Title: COG4 – Conserved oligomeric Golgi complex subunit 4, Saccharomyces cerevisiae

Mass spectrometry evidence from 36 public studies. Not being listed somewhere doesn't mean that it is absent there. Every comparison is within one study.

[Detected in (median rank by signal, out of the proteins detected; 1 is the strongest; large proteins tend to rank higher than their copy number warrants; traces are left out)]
* cultured cells  no. 2100 of 3800 (32 studies, middle half 1900 to 2500)

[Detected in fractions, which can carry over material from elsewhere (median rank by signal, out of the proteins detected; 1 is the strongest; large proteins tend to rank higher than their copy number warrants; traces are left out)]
* cultured cells, 24,000 g pellet  no. 520 of 3400 (1 study)
* cultured cells, 78,000 g pellet  no. 690 of 2800 (1 study)
* cultured cells, 12,000 g pellet  no. 810 of 3600 (1 study)

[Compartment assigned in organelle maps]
* golgi apparatus  yeast cells
* Golgi apparatus  yeast cells

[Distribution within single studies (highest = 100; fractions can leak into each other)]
* fractions of cultured cells: 24,000 g pellet 100, 12,000 g pellet 66, 78,000 g pellet 59, cytosol 28, down to 3,000 g pellet 11

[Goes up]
* Saccharomyces cerevisiae chemostat cultures at dilution rate 0.2 per hour | nitrogen limitation (C/N 30) vs carbon limitation | 1.4-fold (n=2)
* Saccharomyces cerevisiae chemostat cultures at dilution rate 0.2 per hour | nitrogen limitation (C/N 50) vs carbon limitation | 1.5-fold (n=2)
* chromatin fraction of alpha-factor G1-arrested Saccharomyces cerevisiae cells | Zeocin vs untreated, in wild-type cells | 1.3-fold (n=3)
* Saccharomyces cerevisiae cells | Hsf1 depletion with Msn2/Msn4 deletion vs wild type, at 37 °C for 60 min | 2.4-fold (n=3)

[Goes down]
* Saccharomyces cerevisiae cells | 42 °C for 60 min vs 25 °C, Hsf1-depleted Msn2/4-deleted cells | quantified only in Mutant soluble 25C (n=3)

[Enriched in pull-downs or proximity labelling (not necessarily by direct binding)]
* anti-GFP pull-downs from Saccharomyces cerevisiae cells expressing GFP or GFP-Sgt1 | GFP-Sgt1 pull-down vs GFP alone, at 30 °C | 2.2-fold (n=4)
* anti-GFP pull-downs from Saccharomyces cerevisiae cells expressing GFP or GFP-Sgt1 | GFP-Sgt1 pull-down vs GFP alone, after heat shock at 42 °C for 30 min | 2-fold (n=4)

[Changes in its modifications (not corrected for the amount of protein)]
* S352 phosphorylation (Q06096): Saccharomyces cerevisiae BY4741 cells | starvation vs exponential growth | 19-fold lower (n=2)
* S556 phosphorylation (Q06096): Saccharomyces cerevisiae wild-type cells grown in synthetic dextrose complete medium | nitrogen starvation vs exponential growth, wild type | 2-fold higher (n=6)